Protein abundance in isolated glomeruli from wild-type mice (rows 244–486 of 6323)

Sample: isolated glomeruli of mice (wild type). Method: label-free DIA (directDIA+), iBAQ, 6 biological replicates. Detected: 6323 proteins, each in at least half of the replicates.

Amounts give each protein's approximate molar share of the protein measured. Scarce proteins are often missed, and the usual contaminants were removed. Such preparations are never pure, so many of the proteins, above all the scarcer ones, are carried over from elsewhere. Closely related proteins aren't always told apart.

244. Uqcrb [Q9D855] — 0.065%, known location: mitochondrion
245. Capza2 [P47754] — 0.065%
246. Suclg1 [Q9WUM5] — 0.065%, known location: mitochondrion
247. Pebp1 [P70296] — 0.065%, known location: cytoplasm
248. Actr2 [P61161] — 0.065%, known location: cytoplasm and cytoskeleton
249. Hnrnph1 [O35737] — 0.065%, known location: nucleus and nucleoplasm
250. Tpm1 [P58771] — 0.065%, known location: cytoplasm and cytoskeleton
251. Rplp2 [P99027] — 0.065%
252. Ndufa8 [Q9DCJ5] — 0.065%, known location: mitochondrion
253. Ndufa4 [Q62425] — 0.064%, known location: mitochondrion
254. Purb [O35295] — 0.064%, known location: nucleus
255. Gstm2 [P15626] — 0.064%, known location: cytoplasm
256. Pls3 [Q99K51] — 0.064%, known location: cytoplasm
257. Ndufb4 [Q9CQC7] — 0.064%, known location: mitochondrion
258. Ndufs8 [Q8K3J1] — 0.064%, known location: mitochondrion
259. Actr3 [Q99JY9] — 0.064%, known location: cytoplasm and cytoskeleton
260. Fus [P56959] — 0.063%, known location: nucleus
261. Eef2 [P58252] — 0.063%, known location: cytoplasm and nucleus
262. Acta1 [P68134] — 0.063%, known location: cytoplasm and cytoskeleton
263. Rpl18 [P35980] — 0.063%, known location: cytoplasm and cytosol
264. Rida [P52760] — 0.063%, known location: cytoplasm and nucleus
265. Psma1 [Q9R1P4] — 0.062%, known location: cytoplasm and nucleus
266. Rpl5 [P47962] — 0.062%, known location: cytoplasm and nucleus
267. Rps10 [P63325] — 0.062%, known location: cytoplasm and nucleus
268. Ezr [P26040] — 0.062%, known location: apical cell membrane and cell projection
269. Vasp [P70460] — 0.062%, known location: cytoplasm and cytoskeleton
270. Gng5 [Q80SZ7] — 0.062%, known location: cell membrane
271. Prdx2 [Q61171] — 0.061%, known location: cytoplasm
272. Snrpd2 [P62317] — 0.061%, known location: cytoplasm and cytosol
273. Glud1 [P26443] — 0.061%, known location: mitochondrion and endoplasmic reticulum
274. Pawr [Q925B0] — 0.061%, known location: cytoplasm and nucleus
275. Zyx [Q62523] — 0.061%, known location: cytoplasm and cytoskeleton
276. Rps13 [P62301] — 0.06%, known location: cytoplasm and nucleus
277. Msn [P26041] — 0.06%, known location: cell membrane and cytoplasm
278. Atp5f1d [Q9D3D9] — 0.06%, known location: mitochondrion
279. Mapre1 [Q61166] — 0.06%, known location: cytoplasm and cytoskeleton
280. Wasf2 [Q8BH43] — 0.059%, known location: cytoplasm and cytoskeleton
281. Hp1bp3 [Q3TEA8] — 0.059%, known location: nucleus and chromosome
282. Des [P31001] — 0.059%, known location: cytoplasm and myofibril
283. Lmnb2 [P21619] — 0.059%, known location: nucleus
284. Hspd1 [P63038] — 0.059%, known location: mitochondrion
285. Coro1b [Q9WUM3] — 0.059%, known location: cytoplasm and cytoskeleton
286. Myo1c [Q9WTI7] — 0.059%, known location: cytoplasm and nucleus
287. Hsp90ab1 [P11499] — 0.059%, known location: cytoplasm and melanosome
288. Myh10 [Q61879] — 0.058%, known location: cell projection and lamellipodium
289. Nphs1 [Q9QZS7] — 0.058%, known location: cell membrane
290. Tbca [P48428] — 0.057%, known location: cytoplasm and cytoskeleton
291. Tpd52l2 [Q9CYZ2] — 0.057%
292. Sptan1 [P16546] — 0.057%, known location: cytoplasm and cytoskeleton
293. Thsd7a [Q69ZU6] — 0.056%, known location: cell membrane and cell projection
294. Ptbp1 [P17225] — 0.055%, known location: nucleus
295. Ndufa5 [Q9CPP6] — 0.055%, known location: mitochondrion
296. Lgals1 [P16045] — 0.055%, known location: secreted and extracellular space
297. Rps11 [P62281] — 0.055%, known location: cytoplasm and nucleus
298. Uqcrfs1 [Q9CR68] — 0.055%, known location: mitochondrion
299. Cbx3 [P23198] — 0.055%, known location: nucleus
300. Rps29 [P62274] — 0.054%, known location: cytoplasm and cytosol
301. Mecp2 [Q9Z2D6] — 0.053%, known location: nucleus
302. Hnrnpa1 [P49312] — 0.053%, known location: nucleus and cytoplasm
303. Snx12 [O70493] — 0.053%, known location: membrane
304. Capzb [P47757] — 0.053%, known location: cytoplasm and cytoskeleton
305. Tax1bp3 [Q9DBG9] — 0.053%, known location: cytoplasm and nucleus
306. Cbr1 [P48758] — 0.053%, known location: cytoplasm
307. Rps3 [P62908] — 0.052%, known location: cytoplasm and nucleus
308. Npnt [Q91V88] — 0.052%, known location: secreted and extracellular space
309. Hnrnph2 [P70333] — 0.052%, known location: nucleus and nucleoplasm
310. Alad [P10518] — 0.052%, known location: cytoplasm and cytosol
311. Tgfb1i1 [Q62219] — 0.052%, known location: cell junction and focal adhesion
312. Hnrnpab [Q99020] — 0.051%, known location: nucleus and cytoplasm
313. Ptges3 [Q9R0Q7] — 0.051%, known location: cytoplasm
314. Sptbn1 [Q62261] — 0.051%, known location: cytoplasm and cytoskeleton
315. Fhl3 [Q9R059] — 0.051%, known location: nucleus and cytoplasm
316. Tollip [Q9QZ06] — 0.051%, known location: cytoplasm and endosome
317. Sfpq [Q8VIJ6] — 0.051%, known location: nucleus and cytoplasm
318. Pgrmc1 [O55022] — 0.05%, known location: microsome membrane and endoplasmic reticulum
319. Agrn [A2ASQ1] — 0.05%, known location: synapse and cell membrane
320. Fth1 [P09528] — 0.05%, known location: cytoplasm and cytoplasmic vesicle
321. Nono [Q99K48] — 0.05%, known location: nucleus and nucleolus
322. Akr1a1 [Q9JII6] — 0.05%, known location: cytoplasm and cytosol
323. Uqcr10 [Q8R1I1] — 0.049%, known location: mitochondrion
324. Phb1 [P67778] — 0.049%, known location: mitochondrion and nucleus
325. Rps24 [P62849] — 0.049%, known location: cytoplasm and nucleus
326. Rpl21 [O09167] — 0.049%, known location: cytoplasm and cytosol
327. Pabpc1 [P29341] — 0.048%, known location: cytoplasm and stress granule
328. Fabp5 [Q05816] — 0.048%, known location: cytoplasm and nucleus
329. Rac1 [P63001] — 0.048%, known location: cell membrane and melanosome
330. Ddx39b [Q9Z1N5] — 0.048%, known location: nucleus and cytoplasm
331. Qki [Q9QYS9] — 0.048%, known location: cytoplasm and nucleus
332. Lin7c [O88952] — 0.048%, known location: cell membrane and basolateral cell membrane
333. Ndufb10 [Q9DCS9] — 0.048%, known location: mitochondrion
334. St13 [Q99L47] — 0.048%, known location: cytoplasm
335. Tns3 [Q5SSZ5] — 0.047%, known location: cell junction and focal adhesion
336. Anp32b [Q9EST5] — 0.047%, known location: nucleus
337. Aldob [Q91Y97] — 0.046%, known location: cytoplasm and cytosol
338. Rpl37a [P61514] — 0.046%, known location: cytoplasm
339. Ywhae [P62259] — 0.046%, known location: nucleus and cytoplasm
340. Ndufa7 [Q9Z1P6] — 0.046%, known location: mitochondrion
341. Uqcrc1 [Q9CZ13] — 0.046%, known location: mitochondrion
342. Tagln [P37804] — 0.046%, known location: cytoplasm
343. Pgls [Q9CQ60] — 0.045%, known location: cytoplasm
344. Fubp1 [Q91WJ8] — 0.045%, known location: nucleus
345. Psma7 [Q9Z2U0] — 0.045%, known location: cytoplasm and nucleus
346. Txnl1 [Q8CDN6] — 0.045%, known location: cytoplasm and nucleus
347. Mif [P34884] — 0.044%, known location: secreted and cytoplasm
348. Ehd1 [Q9WVK4] — 0.044%, known location: recycling endosome membrane and early endosome membrane
349. Rpl17 [Q9CPR4] — 0.044%, known location: cytoplasm
350. Hspa9 [P38647] — 0.044%, known location: mitochondrion and nucleus
351. Nphs2 [Q91X05] — 0.043%, known location: membrane
352. Rps15a [P62245] — 0.043%, known location: cytoplasm and nucleus
353. Igfbp7 [Q61581] — 0.043%, known location: secreted
354. Cotl1 [Q9CQI6] — 0.043%, known location: cytoplasm and cytoskeleton
355. H3f4 [A0A8I4SYN6] — 0.043%
356. B2m [P01887] — 0.042%, known location: secreted
357. Lyz2 [P08905] — 0.042%, known location: secreted
358. Srsf5 [O35326] — 0.042%, known location: nucleus
359. Dctn2 [Q99KJ8] — 0.042%, known location: cytoplasm and cytoskeleton
360. Echs1 [Q8BH95] — 0.042%, known location: mitochondrion
361. Rpl27 [P61358] — 0.042%, known location: cytoplasm and cytosol
362. H1-2 [P15864] — 0.041%, known location: nucleus and chromosome
363. Cavin2 [Q63918] — 0.041%, known location: cytoplasm and cytosol
364. Parva [Q9EPC1] — 0.041%, known location: cell junction and focal adhesion
365. Coro1c [Q9WUM4] — 0.041%, known location: cell membrane and cell projection
366. Cdc42 [P60766] — 0.041%, known location: cell membrane and midbody
367. Capg [P24452] — 0.04%, known location: nucleus and cytoplasm
368. Efhd2 [Q9D8Y0] — 0.04%, known location: membrane raft
369. Ywhah [P68510] — 0.04%, known location: cytoplasm
370. Dbnl [Q62418] — 0.04%, known location: cytoplasm and cytoskeleton
371. Ehd4 [Q9EQP2] — 0.04%, known location: early endosome membrane and recycling endosome membrane
372. Aldh2 [P47738] — 0.039%, known location: mitochondrion
373. Anxa3 [O35639] — 0.039%
374. Abracl [Q4KML4] — 0.039%
375. Sub1 [P11031] — 0.039%, known location: nucleus
376. Spr [Q64105] — 0.039%, known location: cytoplasm
377. Cltb [Q6IRU5] — 0.039%, known location: cytoplasmic vesicle membrane and membrane
378. Ddt [O35215] — 0.039%, known location: cytoplasm
379. Hnrnpr [Q8VHM5] — 0.039%
380. Cyb5a [P56395] — 0.039%, known location: endoplasmic reticulum and microsome membrane
381. Cstb [Q62426] — 0.038%, known location: cytoplasm
382. Pdia6 [Q922R8] — 0.038%, known location: endoplasmic reticulum and cell membrane
383. Ndufb9 [Q9CQJ8] — 0.038%, known location: mitochondrion
384. Hnrnpdl [Q9Z130] — 0.038%, known location: nucleus and cytoplasm
385. Rps23 [P62267] — 0.038%, known location: cytoplasm and cytosol
386. Rps21 [Q9CQR2] — 0.037%, known location: cytoplasm and cytosol
387. Lims2 [Q91XD2] — 0.037%, known location: cell junction and focal adhesion
388. Acadl [P51174] — 0.037%, known location: mitochondrion
389. Rala [P63321] — 0.037%, known location: cell membrane and cleavage furrow
390. Tpt1 [P63028] — 0.036%, known location: cytoplasm
391. Kirrel1 [Q80W68] — 0.036%, known location: cell membrane
392. Pxn [Q8VI36] — 0.036%, known location: cytoplasm and cytoskeleton
393. Lrrc59 [Q922Q8] — 0.036%, known location: microsome membrane and endoplasmic reticulum
394. Sorbs2 [Q3UTJ2] — 0.036%, known location: cytoplasm and perinuclear region
395. Crk [Q64010] — 0.036%, known location: cytoplasm and cell membrane
396. Cavin1 [O54724] — 0.036%, known location: membrane and caveola
397. Rpl19 [P84099] — 0.036%, known location: cytoplasm
398. Arpc1b [Q9WV32] — 0.036%, known location: cytoplasm and cytoskeleton
399. Ddx5 [Q61656] — 0.035%, known location: nucleus and nucleolus
400. Ndufs5 [Q99LY9] — 0.035%, known location: mitochondrion
401. S100a13 [P97352] — 0.035%, known location: cytoplasm and secreted
402. Rps12 [P63323] — 0.035%, known location: nucleus and nucleolus
403. Rpl35a [O55142] — 0.035%, known location: cytoplasm
404. Ak2 [Q9WTP6] — 0.035%, known location: mitochondrion
405. Rhpn1 [Q61085] — 0.035%
406. Ak3 [Q9WTP7] — 0.034%, known location: mitochondrion
407. Atp6v1e1 [P50518] — 0.034%, known location: apical cell membrane and cytoplasmic vesicle
408. S100a9 [P31725] — 0.034%, known location: secreted and cytoplasm
409. Rap1b [Q99JI6] — 0.034%, known location: cell membrane and cytoplasm
410. Pdlim7 [Q3TJD7] — 0.034%, known location: cytoplasm and cytoskeleton
411. Cd59a [O55186] — 0.034%, known location: cell membrane and secreted
412. Cox7c [P17665] — 0.034%, known location: mitochondrion
413. Lamb1 [P02469] — 0.034%, known location: secreted and extracellular space
414. Nt5c [Q9JM14] — 0.034%, known location: cytoplasm
415. Rps5 [P97461] — 0.034%, known location: cytoplasm and nucleus
416. Cd2ap [Q9JLQ0] — 0.034%, known location: cytoplasm and cytoskeleton
417. Anxa11 [P97384] — 0.033%, known location: cytoplasm and melanosome
418. Lsm5 [P62322] — 0.033%, known location: nucleus
419. Nherf1 [P70441] — 0.033%, known location: cytoplasm and apical cell membrane
420. Anxa7 [Q07076] — 0.033%
421. Pcmt1 [P23506] — 0.033%, known location: cytoplasm and cytosol
422. Cyb5r3 [Q9DCN2] — 0.033%, known location: endoplasmic reticulum and mitochondrion
423. Aldh6a1 [Q9EQ20] — 0.033%, known location: mitochondrion
424. Septin9 [Q80UG5] — 0.032%, known location: cytoplasm and cytoskeleton
425. Rpl31 [P62900] — 0.032%, known location: cytoplasm
426. Icam2 [P35330] — 0.032%, known location: membrane and cell projection
427. H2bc21 [Q64524] — 0.032%, known location: nucleus and chromosome
428. Gdi2 [Q61598] — 0.032%, known location: cytoplasm and membrane
429. Myh11 [O08638] — 0.032%, known location: melanosome and cytoplasm
430. Ethe1 [Q9DCM0] — 0.032%, known location: cytoplasm and nucleus
431. Btf3 [Q64152] — 0.032%, known location: cytoplasm and nucleus
432. Acp1 [Q9D358] — 0.032%, known location: cytoplasm
433. Txndc17 [Q9CQM5] — 0.032%, known location: cytoplasm
434. Gpsm3 [Q3U1Z5] — 0.031%, known location: cytoplasm
435. Idh2 [P54071] — 0.031%, known location: mitochondrion
436. Pdha1 [P35486] — 0.031%, known location: mitochondrion
437. Idh1 [O88844] — 0.031%, known location: cytoplasm and cytosol
438. Tpm3-rs7 [D3Z2H9] — 0.031%
439. Dek [Q7TNV0] — 0.031%, known location: nucleus
440. Cd38 [P56528] — 0.031%, known location: membrane
441. Uqcrq [Q9CQ69] — 0.031%, known location: mitochondrion
442. Kgd4 [Q9CQX8] — 0.031%, known location: mitochondrion
443. Adam10 [O35598] — 0.031%, known location: cell membrane and Golgi
444. Rhog [P84096] — 0.031%, known location: cell membrane
445. Timm8a1 [Q9WVA2] — 0.031%, known location: mitochondrion
446. Hnrnpl [Q8R081] — 0.031%, known location: nucleus and nucleoplasm
447. Pdhb [Q9D051] — 0.031%, known location: mitochondrion
448. Pin1 [Q9QUR7] — 0.031%, known location: nucleus and cytoplasm
449. Cox4i1 [P19783] — 0.031%, known location: mitochondrion
450. Tns1 [E9Q0S6] — 0.031%, known location: cell surface and cell junction
451. Mapt [P10637] — 0.031%, known location: cytoplasm and cytosol
452. Rps2 [P25444] — 0.031%, known location: cytoplasm and nucleus
453. Taldo1 [Q93092] — 0.03%, known location: nucleus and cytoplasm
454. Lima1 [Q9ERG0] — 0.03%, known location: cytoplasm and cell junction
455. Mtap [Q9CQ65] — 0.03%, known location: cytoplasm and nucleus
456. Mylk [Q6PDN3] — 0.03%, known location: cytoplasm and cell projection
457. Snu13 [Q9D0T1] — 0.03%, known location: nucleus and nucleolus
458. Tmpo [Q61033] — 0.03%, known location: nucleus and chromosome
459. Vapb [Q9QY76] — 0.03%, known location: endoplasmic reticulum
460. Rasip1 [Q3U0S6] — 0.03%, known location: cytoplasm and perinuclear region
461. Ehd2 [Q8BH64] — 0.03%, known location: cell membrane and membrane
462. Ranbp1 [P34022] — 0.029%
463. Slc25a5 [P51881] — 0.029%, known location: mitochondrion and membrane
464. Cfl2 [P45591] — 0.029%, known location: nucleus and cytoplasm
465. Clta [O08585] — 0.029%, known location: cytoplasmic vesicle membrane and membrane
466. Kank3 [Q9Z1P7] — 0.029%
467. Hnrnpf [Q9Z2X1] — 0.029%, known location: nucleus and nucleoplasm
468. Hadhb [Q99JY0] — 0.028%, known location: mitochondrion and endoplasmic reticulum
469. Clic1 [Q9Z1Q5] — 0.028%, known location: nucleus and cytoplasm
470. Ddah2 [Q99LD8] — 0.028%, known location: cytoplasm and mitochondrion
471. Ndufa2 [Q9CQ75] — 0.028%, known location: mitochondrion
472. Lasp1 [Q61792] — 0.028%, known location: cytoplasm and cell cortex
473. Ndufa6 [Q9CQZ5] — 0.028%, known location: mitochondrion
474. Nes [Q6P5H2] — 0.028%
475. Vamp3 [P63024] — 0.028%, known location: early endosome membrane and recycling endosome membrane
476. Mprip [P97434] — 0.028%, known location: cytoplasm and cytoskeleton
477. Marveld1 [Q7TQJ1] — 0.028%, known location: cell membrane and nucleus
478. Uchl1 [Q9R0P9] — 0.028%, known location: cytoplasm and endoplasmic reticulum
479. Tns2 [Q8CGB6] — 0.028%, known location: cell junction and focal adhesion
480. Eif5a [P63242] — 0.028%, known location: cytoplasm and nucleus
481. Ctnnd1 [P30999] — 0.027%, known location: cell junction and adherens junction
482. Brk1 [Q91VR8] — 0.027%, known location: cytoplasm and cytoskeleton
483. Cbr3 [Q8K354] — 0.027%, known location: cytoplasm
484. Wdr1 [O88342] — 0.027%, known location: cytoplasm and cytoskeleton
485. Pard3b [Q9CSB4] — 0.027%, known location: endomembrane system and cell junction
486. Cnn3 [Q9DAW9] — 0.027%